## Gallus gallus GpcrRhopsn4 domain-containing protein (GPR180) [A0A1D5PIF1]

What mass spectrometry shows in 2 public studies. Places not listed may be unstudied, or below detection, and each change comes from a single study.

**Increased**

chondrogenic micromass cultures from chicken embryonic limb bud chondroprogenitor cells; day 15 vs day 1 of chondrogenic culture: 2× (n=3)
chondrogenic micromass cultures from chicken embryonic limb bud chondroprogenitor cells; day 6 vs day 1 of chondrogenic culture: 2.5× (n=3)

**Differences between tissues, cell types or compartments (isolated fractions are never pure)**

Gallus gallus embryo cells; migrasomes (collagen) vs cell body: 3.1× higher (n=3)
Gallus gallus embryo cells; migrasomes (trypsin) vs cell body: 2.5× higher (n=2)